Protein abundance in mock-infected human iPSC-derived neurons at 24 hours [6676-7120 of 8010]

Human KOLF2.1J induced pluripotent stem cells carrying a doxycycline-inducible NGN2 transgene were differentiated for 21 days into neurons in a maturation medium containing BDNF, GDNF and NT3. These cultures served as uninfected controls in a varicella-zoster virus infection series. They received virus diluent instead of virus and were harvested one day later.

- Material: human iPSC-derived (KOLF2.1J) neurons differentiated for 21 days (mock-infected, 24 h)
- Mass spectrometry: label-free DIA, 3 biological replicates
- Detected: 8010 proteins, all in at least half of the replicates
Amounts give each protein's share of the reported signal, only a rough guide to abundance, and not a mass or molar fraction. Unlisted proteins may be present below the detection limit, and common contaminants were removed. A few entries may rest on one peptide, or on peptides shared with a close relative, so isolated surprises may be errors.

rank	gene	accession	matched_species	abundance (ppm)	detected_in
6676	MATCAP1	Q68EN5	Homo sapiens	3.5	3/3
6677	NFAT5	O94916	Homo sapiens	3.5	3/3
6678	CHSY1	Q86X52	Homo sapiens	3.5	3/3
6679	PTPDC1	A2A3K4	Homo sapiens	3.5	3/3
6680	CARMIL1	Q5VZK9	Homo sapiens	3.5	3/3
6681	HACD2	Q6Y1H2	Homo sapiens	3.5	3/3
6682	CHRM2	P08172	Homo sapiens	3.5	3/3
6683	CTDSPL2	Q05D32	Homo sapiens	3.5	3/3
6684	PGPEP1	Q9NXJ5	Homo sapiens	3.5	3/3
6685	TMEM161B	Q8NDZ6	Homo sapiens	3.4	3/3
6686	ESF1	Q9H501	Homo sapiens	3.4	3/3
6687	YPEL5	P62699	Homo sapiens	3.4	3/3
6688	SEPSECS	Q9HD40	Homo sapiens	3.4	3/3
6689	MTERF3	Q96E29	Homo sapiens	3.4	3/3
6690	DENND11	A4D1U4	Homo sapiens	3.4	3/3
6691	NSUN6	Q8TEA1	Homo sapiens	3.4	3/3
6692	B3GLCT	Q6Y288	Homo sapiens	3.4	3/3
6693	PPEF1	O14829	Homo sapiens	3.4	3/3
6694	REPIN1	Q9BWE0	Homo sapiens	3.4	3/3
6695	RILPL1	Q5EBL4	Homo sapiens	3.4	3/3
6696	ZBTB33	Q86T24	Homo sapiens	3.4	3/3
6697	PIGM	Q9H3S5	Homo sapiens	3.4	3/3
6698	COA6	Q5JTJ3	Homo sapiens	3.4	3/3
6699	KCTD9	Q7L273	Homo sapiens	3.4	3/3
6700	TXNL4B	Q9NX01	Homo sapiens	3.4	3/3
6701	GPALPP1	Q8IXQ4	Homo sapiens	3.4	3/3
6702	PXMP2	Q9NR77	Homo sapiens	3.4	3/3
6703	SMIM11	P58511	Homo sapiens	3.4	3/3
6704	SMC4	Q9NTJ3	Homo sapiens	3.4	3/3
6705	TOE1	Q96GM8	Homo sapiens	3.4	3/3
6706	AMMECR1L	Q6DCA0	Homo sapiens	3.4	3/3
6707	TMEM53	Q6P2H8	Homo sapiens	3.4	3/3
6708	TASOR	Q9UK61	Homo sapiens	3.4	3/3
6709	SLC44A1	Q8WWI5	Homo sapiens	3.4	3/3
6710	AQP11	Q8NBQ7	Homo sapiens	3.4	3/3
6711	GLRA2	P23416	Homo sapiens	3.4	3/3
6712	ERO1B	Q86YB8	Homo sapiens	3.4	3/3
6713	COL16A1	Q07092	Homo sapiens	3.4	2/3
6714	CACUL1	Q86Y37	Homo sapiens	3.4	3/3
6715	NETO2	Q8NC67	Homo sapiens	3.4	3/3
6716	SGCE	O43556	Homo sapiens	3.4	3/3
6717	CHST11	Q9NPF2	Homo sapiens	3.4	3/3
6718	GEMIN8	Q9NWZ8	Homo sapiens	3.4	3/3
6719	KCNN3	Q9UGI6	Homo sapiens	3.4	3/3
6720	CBX4	O00257	Homo sapiens	3.4	3/3
6721	FAM3A	P98173	Homo sapiens	3.4	3/3
6722	CACNB4	O00305	Homo sapiens	3.4	3/3
6723	UBL7	Q96S82	Homo sapiens	3.4	3/3
6724	LTV1	Q96GA3	Homo sapiens	3.4	3/3
6725	ATP6V1E2	Q96A05	Homo sapiens	3.4	3/3
6726	PTPRR	Q15256	Homo sapiens	3.4	3/3
6727	IRF3	Q14653	Homo sapiens	3.4	3/3
6728	B2M	P61769	Homo sapiens	3.4	3/3
6729	LYRM2	Q9NU23	Homo sapiens	3.4	3/3
6730	CLIP4	Q8N3C7	Homo sapiens	3.4	3/3
6731	BTBD1/BTBD2	Q9H0C5	Homo sapiens	3.4	3/3
6732	ANKRD27	Q96NW4	Homo sapiens	3.4	3/3
6733	PMS1	P54277	Homo sapiens	3.4	3/3
6734	TMEM151A	Q8N4L1	Homo sapiens	3.4	3/3
6735	JAK1	P23458	Homo sapiens	3.4	3/3
6736	KLHDC3	Q9BQ90	Homo sapiens	3.4	3/3
6737	SCG5	P05408	Homo sapiens	3.4	3/3
6738	BTBD9	Q96Q07	Homo sapiens	3.4	3/3
6739	KCNA6	P17658	Homo sapiens	3.4	3/3
6740	NAB2	Q15742	Homo sapiens	3.3	3/3
6741	GOLGA5	Q8TBA6	Homo sapiens	3.3	3/3
6742	SOBP	A7XYQ1	Homo sapiens	3.3	3/3
6743	REPS2	Q8NFH8	Homo sapiens	3.3	3/3
6744	TRPM4	Q8TD43	Homo sapiens	3.3	3/3
6745	PNKD	Q8N490	Homo sapiens	3.3	2/3
6746	WIPI1	Q5MNZ9	Homo sapiens	3.3	3/3
6747	NUDT8	Q8WV74	Homo sapiens	3.3	3/3
6748	CASP5	P51878	Homo sapiens	3.3	2/3
6749	PPP1R16B	Q96T49	Homo sapiens	3.3	3/3
6750	GKAP1	Q5VSY0	Homo sapiens	3.3	3/3
6751	AREL1	O15033	Homo sapiens	3.3	3/3
6752	FAM131B	Q86XD5	Homo sapiens	3.3	3/3
6753	POSTN	Q15063	Homo sapiens	3.3	3/3
6754	ARSF	P54793	Homo sapiens	3.3	2/3
6755	BCAS2	O75934	Homo sapiens	3.3	2/3
6756	HEXD	Q8WVB3	Homo sapiens	3.3	3/3
6757	PCNX3	Q9H6A9	Homo sapiens	3.3	3/3
6758	CENPA	P49450	Homo sapiens	3.3	3/3
6759	SLC24A3	Q9HC58	Homo sapiens	3.3	3/3
6760	SLC39A3	Q9BRY0	Homo sapiens	3.3	2/3
6761	TAF5L	O75529	Homo sapiens	3.3	3/3
6762	NUCB2	P80303	Homo sapiens	3.3	3/3
6763	CHD6	Q8TD26	Homo sapiens	3.3	3/3
6764	ALG10B/ALG10	Q5I7T1	Homo sapiens	3.3	2/3
6765	UXS1	Q8NBZ7	Homo sapiens	3.3	2/3
6766	SLFN5	Q08AF3	Homo sapiens	3.3	3/3
6767	CHPF	Q8IZ52	Homo sapiens	3.3	3/3
6768	HSD11B1L	Q7Z5J1	Homo sapiens	3.3	3/3
6769	IL6ST	P40189	Homo sapiens	3.3	3/3
6770	EFNA5	P52803	Homo sapiens	3.3	3/3
6771	ZMYND11	Q15326	Homo sapiens	3.3	3/3
6772	NHERF1	O14745	Homo sapiens	3.3	3/3
6773	EP300	Q09472	Homo sapiens	3.3	3/3
6774	TRIM4	Q9C037	Homo sapiens	3.3	3/3
6775	GPATCH1	Q9BRR8	Homo sapiens	3.3	3/3
6776	MTCL1	Q9Y4B5	Homo sapiens	3.3	3/3
6777	CTSF	Q9UBX1	Homo sapiens	3.3	3/3
6778	LIG1	P18858	Homo sapiens	3.3	3/3
6779	ZNF292	O60281	Homo sapiens	3.3	3/3
6780	SUMO3	P55854	Homo sapiens	3.3	3/3
6781	SLCO3A1	Q9UIG8	Homo sapiens	3.3	3/3
6782	CLK1	P49759	Homo sapiens	3.2	3/3
6783	CALCOCO2	Q13137	Homo sapiens	3.2	3/3
6784	VPS13B	Q7Z7G8	Homo sapiens	3.2	3/3
6785	GOLM1	Q8NBJ4	Homo sapiens	3.2	3/3
6786	PPP1R13B	Q96KQ4	Homo sapiens	3.2	3/3
6787	TTC3	P53804	Homo sapiens	3.2	3/3
6788	LATS1	O95835	Homo sapiens	3.2	2/3
6789	GPATCH2	Q9NW75	Homo sapiens	3.2	3/3
6790	ZBTB34	Q8NCN2	Homo sapiens	3.2	3/3
6791	CDK1	P06493	Homo sapiens	3.2	2/3
6792	AFG1L	Q8WV93	Homo sapiens	3.2	3/3
6793	QPCTL	Q9NXS2	Homo sapiens	3.2	2/3
6794	ZBTB46	Q86UZ6	Homo sapiens	3.2	3/3
6795	METTL2A/METTL2B	Q96IZ6	Homo sapiens	3.2	3/3
6796	SNX13	Q9Y5W8	Homo sapiens	3.2	2/3
6797	CERK	Q8TCT0	Homo sapiens	3.2	3/3
6798	DNAJC28	Q9NX36	Homo sapiens	3.2	3/3
6799	ENC1	O14682	Homo sapiens	3.2	3/3
6800	LSM10	Q969L4	Homo sapiens	3.2	3/3
6801	SEC14L2	O76054	Homo sapiens	3.2	2/3
6802	TTC4	O95801	Homo sapiens	3.2	3/3
6803	SH3D19	Q5HYK7	Homo sapiens	3.2	3/3
6804	DACH2	Q96NX9	Homo sapiens	3.2	3/3
6805	RGP1	Q92546	Homo sapiens	3.2	3/3
6806	RGS19	P49795	Homo sapiens	3.2	3/3
6807	SLC49A4	Q96SL1	Homo sapiens	3.2	3/3
6808	TOR3A	Q9H497	Homo sapiens	3.2	3/3
6809	EIF2AK3	Q9NZJ5	Homo sapiens	3.2	3/3
6810	GARRE1	O15063	Homo sapiens	3.2	3/3
6811	PIGX	Q8TBF5	Homo sapiens	3.2	3/3
6812	NDFIP1	Q9BT67	Homo sapiens	3.2	2/3
6813	SGSH	P51688	Homo sapiens	3.2	3/3
6814	VLDLR	P98155	Homo sapiens	3.2	3/3
6815	HGFAC	Q04756	Homo sapiens	3.2	2/3
6816	SLC29A4	Q7RTT9	Homo sapiens	3.2	3/3
6817	RAD1	O60671	Homo sapiens	3.2	3/3
6818	NVL	O15381	Homo sapiens	3.2	3/3
6819	ARNT2	Q9HBZ2	Homo sapiens	3.2	3/3
6820	SH3BP2	P78314	Homo sapiens	3.2	3/3
6821	DGCR8	Q8WYQ5	Homo sapiens	3.2	3/3
6822	PARP16	Q8N5Y8	Homo sapiens	3.2	3/3
6823	PLD6	Q8N2A8	Homo sapiens	3.2	3/3
6824	RIT1	Q92963	Homo sapiens	3.1	3/3
6825	ERBIN	Q96RT1	Homo sapiens	3.1	3/3
6826	DOHH	Q9BU89	Homo sapiens	3.1	3/3
6827	CYB561D2	O14569	Homo sapiens	3.1	3/3
6828	ZFYVE26	Q68DK2	Homo sapiens	3.1	3/3
6829	IMPACT	Q9P2X3	Homo sapiens	3.1	3/3
6830	PEX19	P40855	Homo sapiens	3.1	3/3
6831	MYO7B/MYO7A	Q6PIF6	Homo sapiens	3.1	3/3
6832	C6orf120	Q7Z4R8	Homo sapiens	3.1	3/3
6833	RAD17	O75943	Homo sapiens	3.1	3/3
6834	HDAC11	Q96DB2	Homo sapiens	3.1	3/3
6835	RFTN1	Q14699	Homo sapiens	3.1	3/3
6836	COQ7	Q99807	Homo sapiens	3.1	2/3
6837	ORC2	Q13416	Homo sapiens	3.1	3/3
6838	SVIP	Q8NHG7	Homo sapiens	3.1	3/3
6839	GTDC1	Q4AE62	Homo sapiens	3.1	3/3
6840	PCMTD2	Q9NV79	Homo sapiens	3.1	3/3
6841	ADRA2A	P08913	Homo sapiens	3.1	3/3
6842	KMT2B	Q9UMN6	Homo sapiens	3.1	3/3
6843	MBD2	Q9UBB5	Homo sapiens	3.1	3/3
6844	TP53BP2	Q13625	Homo sapiens	3.1	2/3
6845	BRINP1	O60477	Homo sapiens	3.1	3/3
6846	DCUN1D4	Q92564	Homo sapiens	3.1	3/3
6847	PAG1	Q9NWQ8	Homo sapiens	3.1	3/3
6848	NLRX1	Q86UT6	Homo sapiens	3.1	3/3
6849	MEF2A/MEF2D/MEF2C	Q02078	Homo sapiens	3.1	3/3
6850	MFSD3	Q96ES6	Homo sapiens	3.1	2/3
6851	TMEM268	Q5VZI3	Homo sapiens	3.1	3/3
6852	PHF8	Q9UPP1	Homo sapiens	3.1	3/3
6853	PCDHB10	Q9UN67	Homo sapiens	3.1	3/3
6854	DZIP3	Q86Y13	Homo sapiens	3.1	3/3
6855	POLR2K	P53803	Homo sapiens	3.1	2/3
6856	HGF	P14210	Homo sapiens	3.1	2/3
6857	TSC22D4	Q9Y3Q8	Homo sapiens	3.1	3/3
6858	SIPA1	Q96FS4	Homo sapiens	3.1	3/3
6859	IMMP2L	Q96T52	Homo sapiens	3.1	3/3
6860	KMT2A	Q03164	Homo sapiens	3.1	3/3
6861	TRIT1	Q9H3H1	Homo sapiens	3.1	3/3
6862	IKZF4	Q9H2S9	Homo sapiens	3.1	3/3
6863	UTP11	Q9Y3A2	Homo sapiens	3.1	3/3
6864	MID1	O15344	Homo sapiens	3.1	3/3
6865	GCC1	Q96CN9	Homo sapiens	3.1	3/3
6866	CCDC120	Q96HB5	Homo sapiens	3.1	3/3
6867	VANGL1	Q8TAA9	Homo sapiens	3	3/3
6868	DUS1L	Q6P1R4	Homo sapiens	3	3/3
6869	FAIM2	Q9BWQ8	Homo sapiens	3	3/3
6870	ABCA7	Q8IZY2	Homo sapiens	3	3/3
6871	CDK5RAP1	Q96SZ6	Homo sapiens	3	3/3
6872	IQCB1	Q15051	Homo sapiens	3	3/3
6873	IFT172	Q9UG01	Homo sapiens	3	3/3
6874	TMEM50B	P56557	Homo sapiens	3	3/3
6875	KLHL7	Q8IXQ5	Homo sapiens	3	3/3
6876	MIF4GD	A9UHW6	Homo sapiens	3	3/3
6877	MTHFS	P49914	Homo sapiens	3	3/3
6878	TIGD1	Q96MW7	Homo sapiens	3	3/3
6879	SLC45A4	Q5BKX6	Homo sapiens	3	3/3
6880	B4GALT1	P15291	Homo sapiens	3	3/3
6881	RSBN1L	Q6PCB5	Homo sapiens	3	3/3
6882	GPRIN2	O60269	Homo sapiens	3	3/3
6883	MTM1	Q13496	Homo sapiens	3	3/3
6884	CHD1L	Q86WJ1	Homo sapiens	3	3/3
6885	CHFR	Q96EP1	Homo sapiens	3	3/3
6886	CCDC186	Q7Z3E2	Homo sapiens	3	3/3
6887	ANKRD46	Q86W74	Homo sapiens	3	2/3
6888	GATC	O43716	Homo sapiens	3	3/3
6889	CCNL1	Q9UK58	Homo sapiens	3	3/3
6890	TRIP11	Q15643	Homo sapiens	3	3/3
6891	STX4	Q12846	Homo sapiens	3	3/3
6892	MTFMT	Q96DP5	Homo sapiens	3	3/3
6893	ALPL	P05186	Homo sapiens	3	3/3
6894	CLK3	P49761	Homo sapiens	3	3/3
6895	TTC39A	Q5SRH9	Homo sapiens	3	3/3
6896	TMBIM6	P55061	Homo sapiens	3	3/3
6897	ENOX1	Q8TC92	Homo sapiens	3	3/3
6898	POLR2D	O15514	Homo sapiens	3	3/3
6899	ELOVL1	Q9BW60	Homo sapiens	3	3/3
6900	ASB1	Q9Y576	Homo sapiens	3	3/3
6901	ZCCHC10	Q8TBK6	Homo sapiens	3	2/3
6902	EPHA2	P29317	Homo sapiens	3	3/3
6903	PSME3IP1	Q9GZU8	Homo sapiens	3	3/3
6904	MED6	O75586	Homo sapiens	3	3/3
6905	PCDH11X/PCDH11Y	Q9BZA7	Homo sapiens	3	3/3
6906	HELZ2	Q9BYK8	Homo sapiens	3	3/3
6907	KDM3A	Q9Y4C1	Homo sapiens	3	3/3
6908	DROSHA	Q9NRR4	Homo sapiens	3	3/3
6909	ERCC5	P28715	Homo sapiens	3	3/3
6910	KRI1	Q8N9T8	Homo sapiens	3	3/3
6911	LMTK2	Q8IWU2	Homo sapiens	3	3/3
6912	PRDM2	Q13029	Homo sapiens	3	3/3
6913	BICD2	Q8TD16	Homo sapiens	3	3/3
6914	PRMT9	Q6P2P2	Homo sapiens	3	3/3
6915	KRT7	P08729	Homo sapiens	3	2/3
6916	TATDN2	Q93075	Homo sapiens	3	3/3
6917	SNX7	Q9UNH6	Homo sapiens	3	3/3
6918	PAQR4	Q8N4S7	Homo sapiens	3	3/3
6919	IFT74	Q96LB3	Homo sapiens	3	3/3
6920	SCGN	O76038	Homo sapiens	3	3/3
6921	ZNF592	Q92610	Homo sapiens	3	3/3
6922	TM2D1	Q9BX74	Homo sapiens	3	3/3
6923	SLC36A4	Q6YBV0	Homo sapiens	2.9	3/3
6924	WDR74	Q6RFH5	Homo sapiens	2.9	3/3
6925	CABIN1	Q9Y6J0	Homo sapiens	2.9	3/3
6926	TFDP1/TFDP2	Q14186	Homo sapiens	2.9	3/3
6927	USP3	Q9Y6I4	Homo sapiens	2.9	3/3
6928	MSL3/MSL3B	Q8N5Y2	Homo sapiens	2.9	3/3
6929	HUS1	O60921	Homo sapiens	2.9	2/3
6930	PA	P03433	Influenza A virus	2.9	2/3
6931	KPTN	Q9Y664	Homo sapiens	2.9	3/3
6932	NOPCHAP1	Q8N5I9	Homo sapiens	2.9	2/3
6933	SMPD2	O60906	Homo sapiens	2.9	3/3
6934	PAFAH2	Q99487	Homo sapiens	2.9	3/3
6935	SPIRE2	Q8WWL2	Homo sapiens	2.9	3/3
6936	DCAF15	Q66K64	Homo sapiens	2.9	3/3
6937	OGFRL1	Q5TC84	Homo sapiens	2.9	3/3
6938	CHD5	Q8TDI0	Homo sapiens	2.9	3/3
6939	RAC2	P15153	Homo sapiens	2.9	2/3
6940	ANKRD52	Q8NB46	Homo sapiens	2.9	3/3
6941	TMEM135	Q86UB9	Homo sapiens	2.9	3/3
6942	NRG1	Q02297	Homo sapiens	2.9	3/3
6943	ZNF608	Q9ULD9	Homo sapiens	2.9	3/3
6944	EPHA7	Q15375	Homo sapiens	2.9	3/3
6945	CHRNB3	Q05901	Homo sapiens	2.9	3/3
6946	ZNF280C	Q8ND82	Homo sapiens	2.9	3/3
6947	ZNF358	Q9NW07	Homo sapiens	2.9	3/3
6948	PPP4R3B	Q5MIZ7	Homo sapiens	2.9	3/3
6949	ROR1	Q01973	Homo sapiens	2.9	3/3
6950	PCDHGC4	Q9Y5F7	Homo sapiens	2.9	3/3
6951	ABCB9	Q9NP78	Homo sapiens	2.9	3/3
6952	CYP46A1	Q9Y6A2	Homo sapiens	2.9	3/3
6953	OTUD7A	Q8TE49	Homo sapiens	2.9	3/3
6954	DCAF6	Q58WW2	Homo sapiens	2.9	3/3
6955	PAXIP1	Q6ZW49	Homo sapiens	2.9	3/3
6956	DNAJC27	Q9NZQ0	Homo sapiens	2.8	3/3
6957	PHOSPHO2	Q8TCD6	Homo sapiens	2.8	3/3
6958	TLNRD1	Q9H1K6	Homo sapiens	2.8	3/3
6959	NARF	Q9UHQ1	Homo sapiens	2.8	3/3
6960	RELL2	Q8NC24	Homo sapiens	2.8	3/3
6961	DET1	Q7L5Y6	Homo sapiens	2.8	3/3
6962	SIAH1	Q8IUQ4	Homo sapiens	2.8	3/3
6963	FGFR1/FGFR3/FGFR4/…	P11362	Homo sapiens	2.8	3/3
6964	TMF1	P82094	Homo sapiens	2.8	3/3
6965	UQCR11	O14957	Homo sapiens	2.8	2/3
6966	P4HA2	O15460	Homo sapiens	2.8	3/3
6967	LYZ	P61626	Homo sapiens	2.8	2/3
6968	DENND6A	Q8IWF6	Homo sapiens	2.8	3/3
6969	CDCA8	Q53HL2	Homo sapiens	2.8	3/3
6970	NUP42	O15504	Homo sapiens	2.8	3/3
6971	SELENOS	Q9BQE4	Homo sapiens	2.8	3/3
6972	RPF1	Q9H9Y2	Homo sapiens	2.8	3/3
6973	POLI	Q9UNA4	Homo sapiens	2.8	3/3
6974	ZDHHC9	Q9Y397	Homo sapiens	2.8	3/3
6975	CIDEC	Q96AQ7	Homo sapiens	2.8	3/3
6976	SPATA2	Q9UM82	Homo sapiens	2.8	3/3
6977	SLC35C1	Q96A29	Homo sapiens	2.8	2/3
6978	APBB3	O95704	Homo sapiens	2.8	3/3
6979	CDK19/CDK8	Q9BWU1	Homo sapiens	2.8	3/3
6980	ZDHHC13	Q8IUH4	Homo sapiens	2.8	3/3
6981	CRELD2	Q6UXH1	Homo sapiens	2.8	3/3
6982	WDR25	Q64LD2	Homo sapiens	2.8	3/3
6983	B4GALT4	O60513	Homo sapiens	2.8	3/3
6984	MBTD1	Q05BQ5	Homo sapiens	2.8	2/3
6985	TIMM8A	O60220	Homo sapiens	2.8	2/3
6986	TIMM10B	Q9Y5J6	Homo sapiens	2.8	3/3
6987	FHIP2B	Q86V87	Homo sapiens	2.8	3/3
6988	GRN	P28799	Homo sapiens	2.8	3/3
6989	PTPN13	Q12923	Homo sapiens	2.8	3/3
6990	MANBAL	Q9NQG1	Homo sapiens	2.8	3/3
6991	TDRP	Q86YL5	Homo sapiens	2.8	3/3
6992	LIX1L	Q8IVB5	Homo sapiens	2.8	3/3
6993	RFX5	P48382	Homo sapiens	2.7	3/3
6994	SAMD11	Q96NU1	Homo sapiens	2.7	3/3
6995	S100A8	P05109	Homo sapiens	2.7	2/3
6996	SLC39A14	Q15043	Homo sapiens	2.7	3/3
6997	SLC25A42	Q86VD7	Homo sapiens	2.7	3/3
6998	COP1	Q8NHY2	Homo sapiens	2.7	3/3
6999	YIPF1	Q9Y548	Homo sapiens	2.7	3/3
7000	CCDC28B	Q9BUN5	Homo sapiens	2.7	3/3
7001	RND2	P52198	Homo sapiens	2.7	3/3
7002	EYA1	Q99502	Homo sapiens	2.7	3/3
7003	RAB3IL1	Q8TBN0	Homo sapiens	2.7	3/3
7004	TYW1	Q9NV66	Homo sapiens	2.7	3/3
7005	ALKBH1	Q13686	Homo sapiens	2.7	3/3
7006	ABHD14A	Q9BUJ0	Homo sapiens	2.7	3/3
7007	RFX1	P22670	Homo sapiens	2.7	3/3
7008	DAB1	O75553	Homo sapiens	2.7	3/3
7009	ZNFX1	Q9P2E3	Homo sapiens	2.7	3/3
7010	VPS37B	Q9H9H4	Homo sapiens	2.7	3/3
7011	POT1	Q9NUX5	Homo sapiens	2.7	3/3
7012	DYNC2LI1	Q8TCX1	Homo sapiens	2.7	3/3
7013	SCRT2	Q9NQ03	Homo sapiens	2.7	3/3
7014	RCBTB1	Q8NDN9	Homo sapiens	2.7	3/3
7015	PTPRK/PTPRM	Q15262	Homo sapiens	2.7	3/3
7016	SLC24A2	Q9UI40	Homo sapiens	2.7	3/3
7017	KLHL25	Q9H0H3	Homo sapiens	2.7	3/3
7018	FAM193A	P78312	Homo sapiens	2.7	3/3
7019	PFKFB3	Q16875	Homo sapiens	2.7	3/3
7020	TRIM25	Q14258	Homo sapiens	2.7	3/3
7021	GMPR	P36959	Homo sapiens	2.7	3/3
7022	KIF7	Q2M1P5	Homo sapiens	2.7	3/3
7023	BRD7	Q9NPI1	Homo sapiens	2.7	3/3
7024	CTU1	Q7Z7A3	Homo sapiens	2.7	2/3
7025	ST3GAL1	Q11201	Homo sapiens	2.7	3/3
7026	UBE3D	Q7Z6J8	Homo sapiens	2.7	3/3
7027	SLC30A10	Q6XR72	Homo sapiens	2.7	3/3
7028	NFRKB	Q6P4R8	Homo sapiens	2.7	3/3
7029	GPRC5C	Q9NQ84	Homo sapiens	2.7	3/3
7030	AMIGO3	Q86WK7	Homo sapiens	2.7	3/3
7031	SLC30A5	Q8TAD4	Homo sapiens	2.7	2/3
7032	C1QL1	O75973	Homo sapiens	2.7	3/3
7033	HOMEZ	Q8IX15	Homo sapiens	2.7	2/3
7034	BRD9	Q9H8M2	Homo sapiens	2.7	3/3
7035	TPK1	Q9H3S4	Homo sapiens	2.6	3/3
7036	ADPRM	Q3LIE5	Homo sapiens	2.6	3/3
7037	ABCC5	O15440	Homo sapiens	2.6	2/3
7038	TOMM7	Q9P0U1	Homo sapiens	2.6	3/3
7039	FAM98C	Q17RN3	Homo sapiens	2.6	2/3
7040	BRF1	Q92994	Homo sapiens	2.6	2/3
7041	CALCOCO1	Q9P1Z2	Homo sapiens	2.6	3/3
7042	UBN2	Q6ZU65	Homo sapiens	2.6	3/3
7043	DNAAF2	Q9NVR5	Homo sapiens	2.6	3/3
7044	TSPAN15	O95858	Homo sapiens	2.6	3/3
7045	AMBRA1	Q9C0C7	Homo sapiens	2.6	3/3
7046	MYO1D/MYO1G	O94832	Homo sapiens	2.6	3/3
7047	HACL1	Q9UJ83	Homo sapiens	2.6	3/3
7048	NXPH2/NXPH1	O95156	Homo sapiens	2.6	2/3
7049	KNOP1	Q1ED39	Homo sapiens	2.6	3/3
7050	RGS6	P49758	Homo sapiens	2.6	3/3
7051	SLC29A2	Q14542	Homo sapiens	2.6	3/3
7052	BRD2	P25440	Homo sapiens	2.6	3/3
7053	CDH8	P55286	Homo sapiens	2.6	2/3
7054	FBXO31	Q5XUX0	Homo sapiens	2.6	3/3
7055	GAS6	Q14393	Homo sapiens	2.6	3/3
7056	ARRDC1	Q8N5I2	Homo sapiens	2.6	3/3
7057	SIK2	Q9H0K1	Homo sapiens	2.6	3/3
7058	USP16	Q9Y5T5	Homo sapiens	2.6	3/3
7059	GAS2L3	Q86XJ1	Homo sapiens	2.6	3/3
7060	INO80C	Q6PI98	Homo sapiens	2.6	2/3
7061	TMEM47	Q9BQJ4	Homo sapiens	2.6	3/3
7062	SEMA3E	O15041	Homo sapiens	2.6	3/3
7063	SFT2D3	Q587I9	Homo sapiens	2.6	3/3
7064	TRAM1L1	Q8N609	Homo sapiens	2.6	3/3
7065	DCAF16	Q9NXF7	Homo sapiens	2.6	3/3
7066	EPG5	Q9HCE0	Homo sapiens	2.6	3/3
7067	VWA5B2	Q8N398	Homo sapiens	2.6	3/3
7068	TMUB2	Q71RG4	Homo sapiens	2.6	3/3
7069	SLC25A21	Q9BQT8	Homo sapiens	2.6	3/3
7070	DYNC2I1	Q8WVS4	Homo sapiens	2.6	3/3
7071	ST6GAL1	P15907	Homo sapiens	2.6	3/3
7072	ZCRB1	Q8TBF4	Homo sapiens	2.6	3/3
7073	C19orf53	Q9UNZ5	Homo sapiens	2.6	3/3
7074	RCBTB2	O95199	Homo sapiens	2.6	3/3
7075	TBC1D2B	Q9UPU7	Homo sapiens	2.6	3/3
7076	LINGO2	Q7L985	Homo sapiens	2.6	3/3
7077	PLEKHG5	O94827	Homo sapiens	2.5	3/3
7078	CFAP418	Q96NL8	Homo sapiens	2.5	3/3
7079	MELK	Q14680	Homo sapiens	2.5	2/3
7080	NCOA6	Q14686	Homo sapiens	2.5	3/3
7081	PPP1R14A	Q96A00	Homo sapiens	2.5	2/3
7082	ZSWIM5	Q9P217	Homo sapiens	2.5	3/3
7083	CDYL2	Q8N8U2	Homo sapiens	2.5	2/3
7084	ORF2	P09267	Varicella-zoster virus	2.5	3/3
7085	KCTD3	Q9Y597	Homo sapiens	2.5	3/3
7086	ARMCX5	Q6P1M9	Homo sapiens	2.5	2/3
7087	ADCY1	Q08828	Homo sapiens	2.5	3/3
7088	GOLPH3L	Q9H4A5	Homo sapiens	2.5	3/3
7089	CCNT1/CCNT2	O60563	Homo sapiens	2.5	3/3
7090	SPRYD3	Q8NCJ5	Homo sapiens	2.5	3/3
7091	ESS2	Q96DF8	Homo sapiens	2.5	3/3
7092	FJX1	Q86VR8	Homo sapiens	2.5	2/3
7093	PHF10	Q8WUB8	Homo sapiens	2.5	3/3
7094	TAF6	P49848	Homo sapiens	2.5	3/3
7095	SEMA4A	Q9H3S1	Homo sapiens	2.5	3/3
7096	UVRAG	Q9P2Y5	Homo sapiens	2.5	3/3
7097	CENPC	Q03188	Homo sapiens	2.5	3/3
7098	ZNF8	P17098	Homo sapiens	2.5	3/3
7099	PTPN3	P26045	Homo sapiens	2.5	3/3
7100	ZBED1	O96006	Homo sapiens	2.5	3/3
7101	CHIC2	Q9UKJ5	Homo sapiens	2.5	2/3
7102	ZNF536	O15090	Homo sapiens	2.5	3/3
7103	VASH2	Q86V25	Homo sapiens	2.5	3/3
7104	CIZ1	Q9ULV3	Homo sapiens	2.5	3/3
7105	RAB43	Q86YS6	Homo sapiens	2.5	3/3
7106	POLR1H	Q9P1U0	Homo sapiens	2.5	3/3
7107	PIGL	Q9Y2B2	Homo sapiens	2.5	3/3
7108	UBE2S	Q16763	Homo sapiens	2.5	3/3
7109	CECR2	Q9BXF3	Homo sapiens	2.5	3/3
7110	CDH18	Q13634	Homo sapiens	2.5	3/3
7111	STC1	P52823	Homo sapiens	2.5	3/3
7112	NGDN	Q8NEJ9	Homo sapiens	2.5	3/3
7113	CACTIN	Q8WUQ7	Homo sapiens	2.5	3/3
7114	WIPF3	A6NGB9	Homo sapiens	2.5	3/3
7115	DSTYK	Q6XUX3	Homo sapiens	2.5	3/3
7116	EGFR	P00533	Homo sapiens	2.5	3/3
7117	GPX3	P22352	Homo sapiens	2.4	3/3
7118	ST8SIA2	Q92186	Homo sapiens	2.4	3/3
7119	ARAF	P10398	Homo sapiens	2.4	3/3
7120	MAF1	Q9H063	Homo sapiens	2.4	3/3